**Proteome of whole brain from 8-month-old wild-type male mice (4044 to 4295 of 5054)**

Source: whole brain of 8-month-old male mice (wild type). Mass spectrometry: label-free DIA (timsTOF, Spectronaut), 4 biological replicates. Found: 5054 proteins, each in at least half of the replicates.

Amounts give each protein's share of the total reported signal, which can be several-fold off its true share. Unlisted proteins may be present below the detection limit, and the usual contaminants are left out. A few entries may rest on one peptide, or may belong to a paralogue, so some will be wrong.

rank	symbol	accession	description	abundance (ppm)
4044	Atp8a2	P98200	Phospholipid-transporting ATPase IB	10
4045	Lbh	Q9CX60	Protein LBH	10
4046	Ecsit	Q9QZH6	Evolutionarily conserved signaling intermediate in Toll pathway, mitochondrial	10
4047	Tusc3	Q8BTV1	Dolichyl-diphosphooligosaccharide--protein glycosyltransferase subunit TUSC3	10
4048	Gpc5	Q8CAL5	Glypican-5	10
4049	Acad12	D3Z2B3	Acyl-Coenzyme A dehydrogenase family, member 12	10
4050	Csmd2	V9GX34	CUB and Sushi multiple domains 2	10
4051	Tsc22d4	Q9EQN3	TSC22 domain family protein 4	10
4052	Col12a1	Q60847	Collagen alpha-1(XII) chain	9.9
4053	Shisa9	Q9CZN4	Protein shisa-9	9.9
4054	Ralb	Q9JIW9	Ras-related protein Ral-B	9.9
4055	Hmg20a	Q9DC33	High mobility group protein 20A	9.9
4056	Fads1	Q920L1	Acyl-CoA (8-3)-desaturase	9.9
4057	Golga4	Q91VW5	Golgin subfamily A member 4	9.9
4058	Ppp1r3f	Q9JIG4	Protein phosphatase 1 regulatory subunit 3F	9.9
4059	Spryd7	Q3TFQ1	SPRY domain-containing protein 7	9.9
4060	Stat3	P42227	Signal transducer and activator of transcription 3	9.9
4061	Fbxo3	Q9DC63	F-box only protein 3	9.9
4062	Arhgef1	Q61210	Rho guanine nucleotide exchange factor 1	9.8
4063	Aatk	Q80YE4	Serine/threonine-protein kinase LMTK1	9.8
4064	Cmip	Q9D486	C-Maf-inducing protein	9.8
4065	Cox20	Q9D7J4	Cytochrome c oxidase assembly protein COX20, mitochondrial	9.8
4066	Smyd5	Q3TYX3	Protein-lysine N-trimethyltransferase SMYD5	9.8
4067	Inpp4b	Q6P1Y8	Type II inositol 3,4-bisphosphate 4-phosphatase	9.8
4068	Nup50	Q9JIH2	Nuclear pore complex protein Nup50	9.8
4069	Thyn1	Q91YJ3	Thymocyte nuclear protein 1	9.8
4070	Apoh	Q01339	Beta-2-glycoprotein 1	9.7
4071	Gosr2	O35166	Golgi SNAP receptor complex member 2	9.7
4072	Anapc1	P53995	Anaphase-promoting complex subunit 1	9.7
4073	Dnajb12	Q9QYI4	DnaJ homolog subfamily B member 12	9.7
4074	Atp2c1	Q80XR2	Calcium-transporting ATPase type 2C member 1	9.7
4075	Cnnm2	Q3TWN3	Metal transporter CNNM2	9.7
4076	Rpl35a	O55142	Large ribosomal subunit protein eL33	9.7
4077	Podxl2	Q8CAE9	Podocalyxin-like protein 2	9.7
4078	Strada	Q3UUJ4	STE20-related kinase adapter protein alpha	9.7
4079	Mvd	Q99JF5	Diphosphomevalonate decarboxylase	9.7
4080	Tbl2	Q9R099	Transducin beta-like protein 2	9.7
4081	B630019K06Rik	Q7TNS5	RIKEN cDNA B630019K06 gene	9.7
4082	Rac3	P60764	Ras-related C3 botulinum toxin substrate 3	9.7
4083	Rps6ka3	P18654	Ribosomal protein S6 kinase alpha-3	9.7
4084	Chmp2b	Q8BJF9	Charged multivesicular body protein 2b	9.7
4085	Castor2	Q8CAB8	Cytosolic arginine sensor for mTORC1 subunit 2	9.7
4086	Tanc1	Q0VGY8	Protein TANC1	9.7
4087	Irf2bp1	Q8R3Y8	Interferon regulatory factor 2-binding protein 1	9.7
4088	Ccdc91	Q9D8L5	Coiled-coil domain-containing protein 91	9.7
4089	Fkbp15	Q6P9Q6	FK506-binding protein 15	9.7
4090	Gale	Q8R059	UDP-glucose 4-epimerase	9.7
4091	Lrp1b	Q9JI18	Low-density lipoprotein receptor-related protein 1B	9.6
4092	Pla2g15	Q8VEB4	Lysosomal phospholipase A and acyltransferase	9.6
4093	Spg21	Q9CQC8	Maspardin	9.6
4094	Hbb-y	P02104	Hemoglobin subunit epsilon-Y2	9.6
4095	Dnajc19	Q9CQV7	Mitochondrial import inner membrane translocase subunit TIM14	9.6
4096	Gigyf2	Q6Y7W8	GRB10-interacting GYF protein 2	9.6
4097	Wwp2	Q9DBH0	NEDD4-like E3 ubiquitin-protein ligase WWP2	9.6
4098	Cog5	Q8C0L8	Conserved oligomeric Golgi complex subunit 5	9.6
4099	Serpina6	Q06770	Corticosteroid-binding globulin	9.6
4100	Rbm17	Q8JZX4	Splicing factor 45	9.6
4101	Gys1	Q9Z1E4	Glycogen [starch] synthase, muscle	9.6
4102	Ntmt1	Q8R2U4	N-terminal Xaa-Pro-Lys N-methyltransferase 1	9.5
4103	Coro6	Q920M5	Coronin-6	9.5
4104	5730455P16Rik	Q9CYI0	Protein Njmu-R1	9.5
4105	Cx3cl1	O35188	Fractalkine	9.5
4106	Degs1	O09005	Sphingolipid delta(4)-desaturase DES1	9.5
4107	Ppig	A2AR02	Peptidyl-prolyl cis-trans isomerase G	9.4
4108	Lyrm7	Q9DA03	Complex III assembly factor LYRM7	9.4
4109	Ulk3	Q3U3Q1	Serine/threonine-protein kinase ULK3	9.4
4110	Irf3	P70671	Interferon regulatory factor 3	9.4
4111	Atrx	Q61687	Transcriptional regulator ATRX	9.4
4112	Mrpl40	Q9Z2Q5	Large ribosomal subunit protein mL40	9.4
4113	Cldnd1	Q9CQX5	Claudin domain-containing protein 1	9.4
4114	Wdr20	Q3UWE6	WD repeat-containing protein 20	9.4
4115	Mrpl21	Q9D1N9	Large ribosomal subunit protein bL21m	9.4
4116	Cert1	Q9EQG9	Ceramide transfer protein	9.4
4117	Ranbp3	Q9CT10	Ran-binding protein 3	9.3
4118	Cdc34	Q8CFI2	Ubiquitin-conjugating enzyme E2 R1	9.3
4119	Rnf141	Q99MB7	RING finger protein 141	9.3
4120	Pcdhga12	Q91XY7	Protocadherin gamma A12	9.3
4121	Mrpl4	Q9DCU6	Large ribosomal subunit protein uL4m	9.3
4122	Pofut2	Q8VHI3	GDP-fucose protein O-fucosyltransferase 2	9.3
4123	Pon2	Q62086	Serum paraoxonase/arylesterase 2	9.3
4124	Adcyap1r1	P70205	Pituitary adenylate cyclase-activating polypeptide type I receptor	9.3
4125	Glipr2	Q9CYL5	Golgi-associated plant pathogenesis-related protein 1	9.2
4126	Mterf2	Q8BKY8	Transcription termination factor 2, mitochondrial	9.2
4127	Tle5	P63002	TLE family member 5	9.2
4128	Apip	Q9WVQ5	Methylthioribulose-1-phosphate dehydratase	9.2
4129	Sdf2l1	Q9ESP1	Stromal cell-derived factor 2-like protein 1	9.2
4130	Ube2r2	Q6ZWZ2	Ubiquitin-conjugating enzyme E2 R2	9.2
4131	Sf3b6	P59708	Splicing factor 3B subunit 6	9.2
4132	Mrpl41	Q9CQN7	Large ribosomal subunit protein mL41	9.2
4133	Parl	Q5XJY4	Presenilin-associated rhomboid-like protein, mitochondrial	9.2
4134	Kdsr	Q6GV12	3-ketodihydrosphingosine reductase	9.2
4135	Mrpl24	Q9CQ06	Large ribosomal subunit protein uL24m	9.2
4136	Capg	P24452	Macrophage-capping protein	9.2
4137	Pcdh17	E9PXF0	Protocadherin 17	9.2
4138	Cops7b	Q8BV13	COP9 signalosome complex subunit 7b	9.2
4139	Ttc5	Q99LG4	Tetratricopeptide repeat protein 5	9.2
4140	Map4k2	Q61161	Mitogen-activated protein kinase kinase kinase kinase 2	9.1
4141	Mix23	Q8R3Q6	Protein MIX23	9.1
4142	Cd99l2	Q8BIF0	CD99 antigen-like protein 2	9.1
4143	Enpp1	P06802	Ectonucleotide pyrophosphatase/phosphodiesterase family member 1	9.1
4144	Gstt3	Q99L20	Glutathione S-transferase theta-3	9.1
4145	Ube2b	P63147	Ubiquitin-conjugating enzyme E2 B	9.1
4146	Pik3r1	P26450	Phosphatidylinositol 3-kinase regulatory subunit alpha	9.1
4147	Ddx21	Q9JIK5	Nucleolar RNA helicase 2	9.1
4148	Tbk1	Q9WUN2	Serine/threonine-protein kinase TBK1	9.1
4149	Mta1	Q8K4B0	Metastasis-associated protein MTA1	9.1
4150	Gng11	P61953	Guanine nucleotide-binding protein G(I)/G(S)/G(O) subunit gamma-11	9.1
4151	Bpnt2	Q80V26	Golgi-resident adenosine 3',5'-bisphosphate 3'-phosphatase	9.1
4152	Rbck1	Q9WUB0	RanBP-type and C3HC4-type zinc finger-containing protein 1	9
4153	Ubl3	Q9Z2M6	Ubiquitin-like protein 3	9
4154	Eif4ebp2	P70445	Eukaryotic translation initiation factor 4E-binding protein 2	9
4155	Sdhaf2	Q8C6I2	Succinate dehydrogenase assembly factor 2, mitochondrial	9
4156	Islr2	Q5RKR3	Immunoglobulin superfamily containing leucine-rich repeat protein 2	9
4157	Arhgap12	Q8C0D4	Rho GTPase-activating protein 12	9
4158	Dctn5	Q9QZB9	Dynactin subunit 5	9
4159	Dnajc24	Q91ZF0	DnaJ homolog subfamily C member 24	9
4160	Lsm4	Q9QXA5	U6 snRNA-associated Sm-like protein LSm4	9
4161	Tapt1	Q4VBD2	Transmembrane anterior posterior transformation protein 1	9
4162	Exosc4	Q921I9	Exosome complex component RRP41	9
4163	Stim2	P83093	Stromal interaction molecule 2	8.9
4164	Usp31	E9Q6Y8	Ubiquitin-specific peptidase 31	8.9
4165	Tmem222	Q8BVA2	Transmembrane protein 222	8.9
4166	Dpp9	Q8BVG4	Dipeptidyl peptidase 9	8.9
4167	Ubqln4	Q99NB8	Ubiquilin-4	8.9
4168	Aamp	J3QN89	Angio-associated migratory protein	8.9
4169	Ccdc43	Q9CR29	Coiled-coil domain-containing protein 43	8.9
4170	Pla2g7	Q60963	Platelet-activating factor acetylhydrolase	8.9
4171	Syt17	Q920M7	Synaptotagmin-17	8.9
4172	Pcmtd1	P59913	Protein-L-isoaspartate O-methyltransferase domain-containing protein 1	8.8
4173	Tmeff1	Q6PFE7	Tomoregulin-1	8.8
4174	Dars2	Q8BIP0	Aspartate--tRNA ligase, mitochondrial	8.8
4175	Serpinf2	Q61247	Alpha-2-antiplasmin	8.8
4176	Dffa	O54786	DNA fragmentation factor subunit alpha	8.8
4177	Nfix	P70257	Nuclear factor 1 X-type	8.8
4178	Mrpl1	Q99N96	Large ribosomal subunit protein uL1m	8.8
4179	C1ql3	Q9ESN4	Complement C1q-like protein 3	8.8
4180	Mib2	Q8R516	E3 ubiquitin-protein ligase MIB2	8.8
4181	Cd2ap	Q9JLQ0	CD2-associated protein	8.8
4182	Sirt3	Q8R104	NAD-dependent protein deacetylase sirtuin-3	8.8
4183	Clec16a	Q80U30	Protein CLEC16A	8.8
4184	Lyst	G5E8Q0	Lysosomal-trafficking regulator	8.8
4185	Taok3	Q8BYC6	Serine/threonine-protein kinase TAO3	8.8
4186	Get1	Q8K0D7	Guided entry of tail-anchored proteins factor 1	8.8
4187	Ctsa	P16675	Lysosomal protective protein	8.7
4188	Entpd5	Q9WUZ9	Ectonucleoside triphosphate diphosphohydrolase 5	8.7
4189	Chga	P26339	Chromogranin-A	8.7
4190	Kcnj4	P52189	Inward rectifier potassium channel 4	8.7
4191	Enpp4	Q8BTJ4	Bis(5'-adenosyl)-triphosphatase enpp4	8.7
4192	Unc5a	Q8K1S4	Netrin receptor UNC5A	8.7
4193	Tmem9b	Q9JJR8	Transmembrane protein 9B	8.7
4194	Pex3	Q9QXY9	Peroxisomal biogenesis factor 3	8.7
4195	Arhgef6	Q8K4I3	Rho guanine nucleotide exchange factor 6	8.7
4196	Gtf2b	P62915	Transcription initiation factor IIB	8.7
4197	Kcnb1	Q03717	Potassium voltage-gated channel subfamily B member 1	8.7
4198	Ubap2	Q91VX2	Ubiquitin-associated protein 2	8.7
4199	Ankrd46	Q8BTZ5	Ankyrin repeat domain-containing protein 46	8.6
4200	Sun2	Q8BJS4	SUN domain-containing protein 2	8.6
4201	Necap2	Q9D1J1	Adaptin ear-binding coat-associated protein 2	8.6
4202	Ubl7	Q91W67	Ubiquitin-like protein 7	8.6
4203	Gm21985	Q6P6P5	Predicted gene 21985	8.6
4204	Akap9	Q70FJ1	A-kinase anchor protein 9	8.6
4205	Rpl36a	P83882	Large ribosomal subunit protein eL42	8.6
4206	Creb1	Q01147	Cyclic AMP-responsive element-binding protein 1	8.6
4207	Pycard	Q9EPB4	Apoptosis-associated speck-like protein containing a CARD	8.6
4208	Gpaa1	Q9WTK3	GPI-anchor transamidase component GPAA1	8.6
4209	Ube3b	Q9ES34	Ubiquitin-protein ligase E3B	8.6
4210	Eefsec	Q9JHW4	Selenocysteine-specific elongation factor	8.6
4211	Gadd45gip1	Q9CR59	Large ribosomal subunit protein mL64	8.6
4212	Dkk3	Q9QUN9	Dickkopf-related protein 3	8.6
4213	Slc6a3	Q61327	Sodium-dependent dopamine transporter	8.6
4214	Gabrb1	P50571	Gamma-aminobutyric acid receptor subunit beta-1	8.5
4215	Ssbp2/Ssbp3	Q9CYZ8	Single-stranded DNA-binding protein 2	8.5
4216	5031439G07Rik	B1APX2	RIKEN cDNA 5031439G07 gene	8.5
4217	Mindy1	Q76LS9	Ubiquitin carboxyl-terminal hydrolase MINDY-1	8.5
4218	Abhd4	Q8VD66	(Lyso)-N-acylphosphatidylethanolamine lipase	8.5
4219	Arpc1b	Q9WV32	Actin-related protein 2/3 complex subunit 1B	8.5
4220	Ipo11	Q8K2V6	Importin-11	8.5
4221	Dop1b	Q3UHQ6	Protein DOP1B	8.5
4222	Nlgn4l	B0F2B4	Neuroligin 4-like	8.5
4223	Pcif1	P59114	mRNA (2'-O-methyladenosine-N(6)-)-methyltransferase	8.5
4224	Hikeshi	Q9DD02	Protein Hikeshi	8.5
4225	Lpp	Q8BFW7	Lipoma-preferred partner homolog	8.5
4226	Ube2j1	F6SPK0	Ubiquitin-conjugating enzyme E2 J1	8.5
4227	Ttyh2	Q3TH73	Protein tweety homolog 2	8.5
4228	Nrbf2	Q8VCQ3	Nuclear receptor-binding factor 2	8.5
4229	Naa30	Q8CES0	N-alpha-acetyltransferase 30	8.4
4230	H3-5/H3-3a	P02301	Histone H3.3C	8.4
4231	Selenot	P62342	Thioredoxin reductase-like selenoprotein T	8.4
4232	Sdc4	O35988	Syndecan-4	8.4
4233	Ccs	Q9WU84	Copper chaperone for superoxide dismutase	8.4
4234	Hmgb3	O54879	High mobility group protein B3	8.4
4235	Ighg2b	A0A075B5P3	Immunoglobulin heavy constant gamma 2B	8.4
4236	Rmc1	Q8VC42	Regulator of MON1-CCZ1 complex	8.4
4237	Glb1	P23780	Beta-galactosidase	8.4
4238	Dhx29	Q6PGC1	ATP-dependent RNA helicase DHX29	8.4
4239	Gfra1	P97785	GDNF family receptor alpha-1	8.3
4240	Slc25a19	Q9DAM5	Mitochondrial thiamine pyrophosphate carrier	8.3
4241	Etnk1	Q9D4V0	Ethanolamine kinase 1	8.3
4242	Arc	Q9WV31	Activity-regulated cytoskeleton-associated protein	8.3
4243	Gm2a	Q60648	Ganglioside GM2 activator	8.3
4244	Inppl1	Q6P549	Phosphatidylinositol 3,4,5-trisphosphate 5-phosphatase 2	8.3
4245	Prpf40b	Q80W14	Pre-mRNA-processing factor 40 homolog B	8.3
4246	Pik3ca	P42337	Phosphatidylinositol 4,5-bisphosphate 3-kinase catalytic subunit alpha isoform	8.3
4247	Pm20d1	Q8C165	N-fatty-acyl-amino acid synthase/hydrolase PM20D1	8.3
4248	Bgn	P28653	Biglycan	8.3
4249	Yes1	Q04736	Tyrosine-protein kinase Yes	8.3
4250	Sgsh	Q9EQ08	Heparan N-sulfatase	8.2
4251	Tbc1d23	A0A2I3BRD1	TBC1 domain family member 23	8.2
4252	Snrpb2	Q9CQI7	U2 small nuclear ribonucleoprotein B''	8.2
4253	Mertk	Q60805	Tyrosine-protein kinase Mer	8.2
4254	Kcmf1	Q80UY2	E3 ubiquitin-protein ligase KCMF1	8.2
4255	Lrrc20	Q8CI70	Leucine-rich repeat-containing protein 20	8.2
4256	Ythdf3	Q8BYK6	YTH domain-containing family protein 3	8.1
4257	Eny2	Q9JIX0	Transcription and mRNA export factor ENY2	8.1
4258	Sema4d	O09126	Semaphorin-4D	8.1
4259	Sephs2	P97364	Selenide, water dikinase 2	8.1
4260	Mlip	Q5FW52	Muscular LMNA-interacting protein	8.1
4261	Kcnab3	Q8VD73	Potassium voltage-gated channel, shaker-related subfamily, beta member 3	8.1
4262	Kit	P05532	Mast/stem cell growth factor receptor Kit	8.1
4263	Ankrd34b	Q3UUF8	Ankyrin repeat domain-containing protein 34B	8.1
4264	Rmnd5a	Q80YQ8	E3 ubiquitin-protein ligase RMND5A	8.1
4265	Nptx2	O70340	Neuronal pentraxin-2	8.1
4266	Rras	P10833	Ras-related protein R-Ras	8.1
4267	Ythdf2	Q91YT7	YTH domain-containing family protein 2	8.1
4268	Amacr	O09174	Alpha-methylacyl-CoA racemase	8.1
4269	Ripor1	Q68FE6	Rho family-interacting cell polarization regulator 1	8.1
4270	Fhip1b	Q3U2I3	FHF complex subunit HOOK-interacting protein 1B	8.1
4271	Npepl1	Q6NSR8	Probable aminopeptidase NPEPL1	8.1
4272	Astn2	Q80Z10	Astrotactin-2	8.1
4273	Abca5	Q8K448	Cholesterol transporter ABCA5	8.1
4274	Elp4	Q9ER73	Elongator complex protein 4	8
4275	Galm	Q8K157	Galactose mutarotase	8
4276	Ptma	P26350	Prothymosin alpha	8
4277	Wdr5	P61965	WD repeat-containing protein 5	8
4278	Gatm	Q9D964	Glycine amidinotransferase, mitochondrial	8
4279	Ins1	P01325	Insulin-1	8
4280	Olfm3	P63056	Noelin-3	8
4281	Pip5k1a	P70182	Phosphatidylinositol 4-phosphate 5-kinase type-1 alpha	8
4282	Mrps17	Q9CQE3	Small ribosomal subunit protein uS17m	8
4283	Adrm1	Q9JKV1	Proteasomal ubiquitin receptor ADRM1	8
4284	Prkci	Q62074	Protein kinase C iota type	8
4285	Mrps9	Q9D7N3	Small ribosomal subunit protein uS9m	8
4286	Dkc1	Q9ESX5	H/ACA ribonucleoprotein complex subunit DKC1	8
4287	Unc13c	Q8K0T7	Protein unc-13 homolog C	8
4288	Asphd1	Q2TA57	Aspartate beta-hydroxylase domain-containing protein 1	7.9
4289	Cntn3	Q07409	Contactin-3	7.9
4290	Mul1	Q8VCM5	Mitochondrial ubiquitin ligase activator of NFKB 1	7.9
4291	Mvb12b	Q6KAU4	Multivesicular body subunit 12B	7.9
4292	Cyb5r4	Q3TDX8	Cytochrome b5 reductase 4	7.9
4293	Pdcl3	Q8BVF2	Phosducin-like protein 3	7.9
4294	Xpot	Q9CRT8	Exportin-T	7.9
4295	Jakmip3	Q5DTN8	Janus kinase and microtubule-interacting protein 3	7.8